Title: RDX, Radixin in Macaca mulatta

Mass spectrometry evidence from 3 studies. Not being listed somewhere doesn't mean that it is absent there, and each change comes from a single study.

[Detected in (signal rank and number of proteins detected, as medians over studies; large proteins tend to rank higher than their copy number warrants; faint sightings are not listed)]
lung	no. 18 of 6200 (1 study)
pituitary gland	no. 31 of 7200 (1 study)
kidney	no. 36 of 5900 (1 study)
thymus	no. 48 of 6800 (1 study)
spleen	no. 48 of 6400 (1 study)
stomach	no. 73 of 6600 (1 study)
cecum	no. 74 of 6500 (1 study)
adrenal gland	no. 85 of 7100 (1 study)
skin of back	no. 88 of 5300 (1 study)
aortic arch	no. 85 of 4800 (1 study)
thyroid gland	no. 96 of 5000 (1 study)
carotid artery	no. 100 of 4500 (1 study)
fallopian tube	no. 120 of 6400 (1 study)
femoral artery	no. 120 of 3500 (1 study)
ileocecum	no. 150 of 5300 (1 study)
uterus	no. 150 of 4800 (1 study)
ovary	no. 170 of 4400 (1 study)
femoral vein	no. 150 of 3300 (1 study)
pancreas	no. 220 of 5300 (1 study)
duodenum	no. 240 of 5900 (1 study)
hypothalamus	no. 320 of 6100 (1 study)
facial skin	no. 270 of 3400 (1 study)
hippocampus	no. 380 of 5800 (1 study)
heart	no. 320 of 3300 (1 study)
supramarginal gyrus	no. 440 of 6200 (1 study)
superior temporal gyrus	no. 470 of 6000 (1 study)
frontal pole	no. 530 of 6000 (1 study)
liver	no. 520 of 4900 (1 study)
skeletal muscle	no. 410 of 2000 (1 study)
seminal plasma	no. 710 of 1600 (1 study)

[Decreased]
albumin-depleted amniotic fluid from pregnant rhesus macaques; gestation day 135 vs day 110: 1.6-fold (n=7)